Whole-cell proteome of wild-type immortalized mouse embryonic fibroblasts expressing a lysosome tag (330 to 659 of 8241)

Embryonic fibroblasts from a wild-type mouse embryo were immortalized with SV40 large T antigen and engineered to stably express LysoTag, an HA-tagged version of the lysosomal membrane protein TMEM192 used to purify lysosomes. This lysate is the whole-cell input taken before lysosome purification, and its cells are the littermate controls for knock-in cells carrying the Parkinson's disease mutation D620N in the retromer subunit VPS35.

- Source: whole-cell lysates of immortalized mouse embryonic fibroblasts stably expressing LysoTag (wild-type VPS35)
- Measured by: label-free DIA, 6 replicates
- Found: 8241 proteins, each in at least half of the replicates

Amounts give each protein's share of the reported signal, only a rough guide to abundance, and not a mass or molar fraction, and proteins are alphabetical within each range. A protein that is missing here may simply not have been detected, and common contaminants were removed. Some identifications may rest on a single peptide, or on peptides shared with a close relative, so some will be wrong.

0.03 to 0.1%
- Aars1, Alanine--tRNA ligase, cytoplasmic
- Acaa2, 3-ketoacyl-CoA thiolase, mitochondrial
- Acat1, Acetyl-CoA acetyltransferase, mitochondrial
- Aco2, Aconitate hydratase, mitochondrial
- Actr2, Actin-related protein 2
- Actr3, Actin-related protein 3
- Adgrv1/Ppl, Adhesion G-protein coupled receptor V1
- Adss2, Adenylosuccinate synthetase isozyme 2
- Ak2, Adenylate kinase 2, mitochondrial
- Aldh2, Aldehyde dehydrogenase, mitochondrial
- Alyref/Alyref2, THO complex subunit 4
- Anp32a/Anp32b, Acidic leucine-rich nuclear phosphoprotein 32 family member A
- Anxa3, Annexin A3
- Anxa6, Annexin A6
- Ap1b1/Ap2b1, AP-1 complex subunit beta-1
- Ap2b1, AP-2 complex subunit beta
- Ap2m1, AP-2 complex subunit mu
- Arpc2, Actin-related protein 2/3 complex subunit 2
- Arpc3, Actin-related protein 2/3 complex subunit 3
- Arpc5, Actin-related protein 2/3 complex subunit 5
- Asph, Aspartyl/asparaginyl beta-hydroxylase
- Ass1, Argininosuccinate synthase
- Atic, Bifunctional purine biosynthesis protein ATIC
- Atp2a2, Sarcoplasmic/endoplasmic reticulum calcium ATPase 2
- Atp5f1c, ATP synthase F(1) complex subunit gamma, mitochondrial
- Atp5mf, ATP synthase F(0) complex subunit f, mitochondrial
- Atp5mk, ATP synthase F(0) complex subunit k, mitochondrial
- Atp5pb, ATP synthase peripheral stalk subunit b, mitochondrial
- Atp5pd, ATP synthase peripheral stalk subunit d, mitochondrial
- Atp6v0c, V-type proton ATPase 16 kDa proteolipid subunit c
- B2m, Beta-2-microglobulin
- Bclaf1, Bcl-2-associated transcription factor 1
- Bgn, Biglycan
- Btf3, Transcription factor BTF3
- Capg, Macrophage-capping protein
- Capn2, Calpain-2 catalytic subunit
- Cav1, Caveolin-1
- Cct3, T-complex protein 1 subunit gamma
- Cct5, T-complex protein 1 subunit epsilon
- Cct6a, T-complex protein 1 subunit zeta
- Cct7, T-complex protein 1 subunit eta
- Cdk1, Cyclin-dependent kinase 1
- Cdk14/Cdk1/Cdk4/…, Cyclin-dependent kinase 14
- Cfl2, Cofilin-2
- Clic1, Chloride intracellular channel protein 1
- Cndp2, Cytosolic non-specific dipeptidase
- Cnn3, Calponin-3
- Cnpy2, Protein canopy homolog 2
- Col3a1, Collagen alpha-1(III) chain
- Col5a2, Collagen alpha-2(V) chain
- Copa, Coatomer subunit alpha
- Cox6b1, Cytochrome c oxidase subunit 6B1
- Ctps1, CTP synthase 1
- Ctsa, Lysosomal protective protein
- Ctsb, Cathepsin B
- Cttn, Src substrate cortactin
- Cycs, Cytochrome c, somatic
- Ddx1, ATP-dependent RNA helicase DDX1
- Ddx21, Nucleolar RNA helicase 2
- Ddx39b, Spliceosome RNA helicase Ddx39b
- Ddx50/Ddx21, ATP-dependent RNA helicase DDX50
- Dhx9, ATP-dependent RNA helicase A
- Dlat, Dihydrolipoyllysine-residue acetyltransferase component of pyruvate dehydrogenase complex, mitochondrial
- Dlst, Dihydrolipoyllysine-residue succinyltransferase component of 2-oxoglutarate dehydrogenase complex, mitochondrial
- Dnm2, Dynamin-2
- Dpysl2, Dihydropyrimidinase-related protein 2
- Dync1h1, Cytoplasmic dynein 1 heavy chain 1
- Ehd2/Ehd1, EH domain-containing protein 2
- Eif2s1, Eukaryotic translation initiation factor 2 subunit 1
- Eif2s3x/Eif2s3y, Eukaryotic translation initiation factor 2 subunit 3, X-linked
- Eif3c, Eukaryotic translation initiation factor 3 subunit C
- Eif4b, Eukaryotic translation initiation factor 4B
- Eif4g1, Eukaryotic translation initiation factor 4 gamma 1
- Eif4h, Eukaryotic translation initiation factor 4H
- Eif6, Eukaryotic translation initiation factor 6
- Elavl1, ELAV-like protein 1
- Eno3, Beta-enolase
- Erp44, Endoplasmic reticulum resident protein 44
- Esd, S-formylglutathione hydrolase
- Etfa, Electron transfer flavoprotein subunit alpha, mitochondrial
- Fasn, Fatty acid synthase
- Fbll1, RNA 2'-O-methyltransferase FBLL1
- Fermt2, Fermitin family homolog 2
- Fkbp2, Peptidyl-prolyl cis-trans isomerase FKBP2
- Fmr1/Fxr1/Fxr2, Fragile X messenger ribonucleoprotein 1
- Gdi2, Rab GDP dissociation inhibitor beta
- Gnai1/Gnai2/Gnai3, Guanine nucleotide-binding protein G(i) subunit alpha-1
- Gnas, Guanine nucleotide-binding protein G(s) subunit alpha isoforms short
- Gnb2, Guanine nucleotide-binding protein G(I)/G(S)/G(T) subunit beta-2
- Gsto1, Glutathione S-transferase omega-1
- Hdac1/Hdac2, Histone deacetylase 1
- Hdgf, Hepatoma-derived growth factor
- Hdlbp, Vigilin
- Hist1h2af, Histone H2A type 1-F
- Hm13, Signal peptide peptidase
- Hmga1, High mobility group protein HMG-I/HMG-Y
- Hmga2, High mobility group protein HMGI-C
- Hnrnpa0, Heterogeneous nuclear ribonucleoprotein A0
- Hnrnph2, Heterogeneous nuclear ribonucleoprotein H2
- Hsd17b10, 3-hydroxyacyl-CoA dehydrogenase type-2
- Hsd17b12, Very-long-chain 3-oxoacyl-CoA reductase
- Hspa1b/Hspa8/Hspa1a, Heat shock 70 kDa protein 1B
- Hspa4, Heat shock 70 kDa protein 4
- Hspg2, Basement membrane-specific heparan sulfate proteoglycan core protein
- Hyou1, Hypoxia up-regulated protein 1
- Idh3a, Isocitrate dehydrogenase [NAD] subunit alpha, mitochondrial
- Ifitm3, Interferon-induced transmembrane protein 3
- Impdh2, Inosine-5'-monophosphate dehydrogenase 2
- Iqgap1, Ras GTPase-activating-like protein IQGAP1
- Khsrp, Far upstream element-binding protein 2
- Kpna2, Importin subunit alpha-1
- Lamp2, Lysosome-associated membrane glycoprotein 2
- Lap3, Cytosol aminopeptidase
- Lars1, Leucine--tRNA ligase, cytoplasmic
- Lasp1, LIM and SH3 domain protein 1
- Lgals3bp, Galectin-3-binding protein
- Lman1, Protein ERGIC-53
- Macroh2a1, Core histone macro-H2A.1
- Macroh2a2/Macroh2a1, Core histone macro-H2A.2
- Marcks, Myristoylated alanine-rich C-kinase substrate
- Mars1, Methionine--tRNA ligase, cytoplasmic
- Mcm2, DNA replication licensing factor MCM2
- Mcm3, DNA replication licensing factor MCM3
- Mcm5, DNA replication licensing factor MCM5
- Mcm7, DNA replication licensing factor MCM7
- Mif, Macrophage migration inhibitory factor
- Mlec, Malectin
- Mtco2, Cytochrome c oxidase subunit 2
- Mug1, Murinoglobulin-1
- Myadm, Myeloid-associated differentiation marker
- Mybbp1a, Myb-binding protein 1A
- Myo1c, Unconventional myosin-Ic
- Myof, Myoferlin
- Naca, Nascent polypeptide-associated complex subunit alpha, muscle-specific form
- Nap1l1, Nucleosome assembly protein 1-like 1
- Nars1, Asparagine--tRNA ligase, cytoplasmic
- Nedd4, E3 ubiquitin-protein ligase NEDD4
- Nop58, Nucleolar protein 58
- Numa1, Nuclear mitotic apparatus protein 1
- Park7, Parkinson disease protein 7 homolog
- Pcolce, Procollagen C-endopeptidase enhancer 1
- Pdlim1, PDZ and LIM domain protein 1
- Pdlim5, PDZ and LIM domain protein 5
- Pdlim7, PDZ and LIM domain protein 7
- Pgd, 6-phosphogluconate dehydrogenase, decarboxylating
- Phb2, Prohibitin-2
- Phgdh, D-3-phosphoglycerate dehydrogenase
- Pld3, 5'-3' exonuclease PLD3
- Plod3, Multifunctional procollagen lysine hydroxylase and glycosyltransferase LH3
- Plvap/Hnrnpm, Plasmalemma vesicle-associated protein
- Ppic, Peptidyl-prolyl cis-trans isomerase C
- Ppp1cb, Serine/threonine-protein phosphatase PP1-beta catalytic subunit
- Ppp2r1a, Serine/threonine-protein phosphatase 2A 65 kDa regulatory subunit A alpha isoform
- Prkcsh, Glucosidase 2 subunit beta
- Prmt1, Protein arginine N-methyltransferase 1
- Prpf19, Pre-mRNA-processing factor 19
- Psma2, Proteasome subunit alpha type-2
- Psma3, Proteasome subunit alpha type-3
- Psma4, Proteasome subunit alpha type-4
- Psma5, Proteasome subunit alpha type-5
- Psma6, Proteasome subunit alpha type-6
- Psma7, Proteasome subunit alpha type-7
- Psmb1, Proteasome subunit beta type-1
- Psmb4, Proteasome subunit beta type-4
- Psmb6, Proteasome subunit beta type-6
- Psmc1, 26S proteasome regulatory subunit 4
- Psmc2, 26S proteasome regulatory subunit 7
- Psmc3, 26S proteasome regulatory subunit 6A
- Psmc5, 26S proteasome regulatory subunit 8
- Ptbp2, Polypyrimidine tract-binding protein 2
- Ptgr1, Prostaglandin reductase 1
- Rab18, Ras-related protein Rab-18
- Rab1a/Rab1b, Ras-related protein Rab-1A
- Rab2a/Rab2b, Ras-related protein Rab-2A
- Rab5c/Rab5b/Rab5a, Ras-related protein Rab-5C
- Rab6a, Ras-related protein Rab-6A
- Raly, RNA-binding protein Raly
- Ranbp1, Ran-specific GTPase-activating protein
- Rcn3, Reticulocalbin-3
- Rnh1, Ribonuclease inhibitor
- Rpl32, Large ribosomal subunit protein eL32
- Rpl37a, Large ribosomal subunit protein eL43
- Rpl9, Large ribosomal subunit protein uL6
- Rpn1, Dolichyl-diphosphooligosaccharide--protein glycosyltransferase subunit 1
- Rpn2, Dolichyl-diphosphooligosaccharide--protein glycosyltransferase subunit 2
- Rps15, Small ribosomal subunit protein uS19
- Rps24, Small ribosomal subunit protein eS24
- Rrbp1, Ribosome-binding protein 1
- Rsl1d1, Ribosomal L1 domain-containing protein 1
- Rtn3, Reticulon-3
- S100a6, Protein S100-A6
- Sarnp, SAP domain-containing ribonucleoprotein
- Sdha, Succinate dehydrogenase [ubiquinone] flavoprotein subunit, mitochondrial
- Sdhb, Succinate dehydrogenase [ubiquinone] iron-sulfur subunit, mitochondrial
- Sec31a, Protein transport protein Sec31A
- Sec61a1, Protein transport protein Sec61 subunit alpha isoform 1
- Sec61b, Protein transport protein Sec61 subunit beta
- Septin11/Septin8, Septin-11
- Septin2, Septin-2
- Septin7, Septin-7
- Serbp1, SERPINE1 mRNA-binding protein 1
- Serpinb6, Serpin B6
- Sfxn3, Sideroflexin-3
- Slc3a2, Amino acid transporter heavy chain SLC3A2
- Snd1, Staphylococcal nuclease domain-containing protein 1
- Snrnp70, U1 small nuclear ribonucleoprotein 70 kDa
- Snrpb, Small nuclear ribonucleoprotein-associated protein B
- Snrpd1, Small nuclear ribonucleoprotein Sm D1
- Snrpd2, Small nuclear ribonucleoprotein Sm D2
- Snrpe, Small nuclear ribonucleoprotein E
- Snu13, NHP2-like protein 1
- Sod1, Superoxide dismutase [Cu-Zn]
- Sptan1, Spectrin alpha chain, non-erythrocytic 1
- Sptbn1, Spectrin beta chain, non-erythrocytic 1
- Srm, Spermidine synthase
- Srrm2, Serine/arginine repetitive matrix protein 2
- Srsf1, Serine/arginine-rich splicing factor 1
- Srsf6, Serine/arginine-rich splicing factor 6
- Ssb, Lupus La protein homolog
- Ssr1, Translocon-associated protein subunit alpha
- Ssr4, Translocon-associated protein subunit delta
- St13, Hsc70-interacting protein
- Stip1, Stress-induced-phosphoprotein 1
- Surf4, Surfeit locus protein 4
- Taldo1, Transaldolase
- Tardbp, TAR DNA-binding protein 43
- Tecr, Very-long-chain enoyl-CoA reductase
- Thbs1, Thrombospondin-1
- Thy1, Thy-1 membrane glycoprotein
- Tln1, Talin-1
- Tmed10, Transmembrane emp24 domain-containing protein 10
- Tmpo, Lamina-associated polypeptide 2, isoforms beta/delta/epsilon/gamma
- Tpt1, Translationally-controlled tumor protein
- Tufm, Elongation factor Tu, mitochondrial
- Txnl1, Thioredoxin-like protein 1
- U2af1, Splicing factor U2AF 35 kDa subunit
- Uba1y/Uba1, Ubiquitin-like modifier-activating enzyme 1 Y
- Ube2d3/Ube2d2/Ube2d2b, Ubiquitin-conjugating enzyme E2 D3
- Ube2n, Ubiquitin-conjugating enzyme E2 N
- Ube2v1/Ube2v2, Ubiquitin-conjugating enzyme E2 variant 1
- Ugdh, UDP-glucose 6-dehydrogenase
- Vapa, Vesicle-associated membrane protein-associated protein A
- Vars1, Valine--tRNA ligase
- Vps26a, Vacuolar protein sorting-associated protein 26A
- Xrn2, 5'-3' exoribonuclease 2
- Ywhah, 14-3-3 protein eta
- Ywhaq, 14-3-3 protein theta

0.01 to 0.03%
- Actr1a/Actr1b, Alpha-centractin
- Acy1, Aminoacylase-1
- Adk, Adenosine kinase
- Aldh18a1, Delta-1-pyrroline-5-carboxylate synthase
- Arcn1, Coatomer subunit delta
- Arfgap3, ADP-ribosylation factor GTPase-activating protein 3
- Arl6ip5, PRA1 family protein 3
- Arpc1b, Actin-related protein 2/3 complex subunit 1B
- Atp5f1d, ATP synthase F(1) complex subunit delta, mitochondrial
- Atp5f1e, ATP synthase F(1) complex subunit epsilon, mitochondrial
- Bcap31, B-cell receptor-associated protein 31
- Bub3, Mitotic checkpoint protein BUB3
- Cand1, Cullin-associated NEDD8-dissociated protein 1
- Capns1, Calpain small subunit 1
- Cbr2, Carbonyl reductase [NADPH] 2
- Cdv3, Protein CDV3
- Col12a1, Collagen alpha-1(XII) chain
- Colgalt1, Procollagen galactosyltransferase 1
- Cops4, COP9 signalosome complex subunit 4
- Cse1l, Exportin-2
- Cyp51a1, Lanosterol 14-alpha demethylase
- Ddx3x, ATP-dependent RNA helicase DDX3X
- Dhx15, ATP-dependent RNA helicase DHX15
- Dnaja2, DnaJ homolog subfamily A member 2
- Eif2a, Eukaryotic translation initiation factor 2A
- Eif2s2, Eukaryotic translation initiation factor 2 subunit 2
- Eif3a, Eukaryotic translation initiation factor 3 subunit A
- Eif3b, Eukaryotic translation initiation factor 3 subunit B
- Eif3e, Eukaryotic translation initiation factor 3 subunit E
- Eif4a3, Eukaryotic initiation factor 4A-III
- Ephx1, Epoxide hydrolase 1
- Farp1, FERM, ARHGEF and pleckstrin domain-containing protein 1
- Fkbp1a, Peptidyl-prolyl cis-trans isomerase FKBP1A
- Glipr2, Golgi-associated plant pathogenesis-related protein 1
- Glrx3, Glutaredoxin-3
- Gstp1/Gstp2, Glutathione S-transferase P 1
- Hadha, Trifunctional enzyme subunit alpha, mitochondrial
- Hnrnpdl, Heterogeneous nuclear ribonucleoprotein D-like
- Hsph1, Heat shock protein 105 kDa
- Idh1/Idh2, Isocitrate dehydrogenase [NADP] cytoplasmic
- Ilf3, Interleukin enhancer-binding factor 3
- Lox, Protein-lysine 6-oxidase
- Magoh/Magohb, Protein mago nashi homolog
- Mcm4, DNA replication licensing factor MCM4
- Mcm6, DNA replication licensing factor MCM6
- Mfge8, Lactadherin
- Mmp14, Matrix metalloproteinase-14
- Myl1, Myosin light chain 1/3, skeletal muscle isoform
- Nop56, Nucleolar protein 56
- Nudc, Nuclear migration protein nudC
- Paics, Bifunctional phosphoribosylaminoimidazole carboxylase/phosphoribosylaminoimidazole succinocarboxamide synthetase
- Palld, Palladin
- Pls1/Pls3, Plastin-1
- Pnp, Purine nucleoside phosphorylase
- Ppp1ca, Serine/threonine-protein phosphatase PP1-alpha catalytic subunit
- Psmb5, Proteasome subunit beta type-5
- Psmb7, Proteasome subunit beta type-7
- Puf60, Poly(U)-binding-splicing factor PUF60
- Rab14, Ras-related protein Rab-14
- Rars1, Arginine--tRNA ligase, cytoplasmic
- Rbbp7, Histone-binding protein RBBP7
- Rbm14, RNA-binding protein 14
- Rbm34, RNA-binding protein 34
- Reep5, Receptor expression-enhancing protein 5
- Sap18, Histone deacetylase complex subunit SAP18
- Sf3b1, Splicing factor 3B subunit 1
- Sf3b3, Splicing factor 3B subunit 3
- Shmt1, Serine hydroxymethyltransferase, cytosolic
- Snrpa/Snrpb2, U1 small nuclear ribonucleoprotein A
- Snrpa1, U2 small nuclear ribonucleoprotein A'
- Stt3a/Stt3b, Dolichyl-diphosphooligosaccharide--protein glycosyltransferase subunit STT3A
- Suclg1, Succinate--CoA ligase [ADP/GDP-forming] subunit alpha, mitochondrial
- Tm9sf3, Transmembrane 9 superfamily member 3
- Tmed9, Transmembrane emp24 domain-containing protein 9
- Tmem43, Transmembrane protein 43
- Tor1aip1, Torsin-1A-interacting protein 1
- Tpr, Nucleoprotein TPR
- Txndc12, Thioredoxin domain-containing protein 12
- U2af2, Splicing factor U2AF 65 kDa subunit
- Uggt1, UDP-glucose:glycoprotein glucosyltransferase 1
- Wdr46, WD repeat-containing protein 46
- Ywhab, 14-3-3 protein beta/alpha
- Zmym3, Zinc finger MYM-type protein 3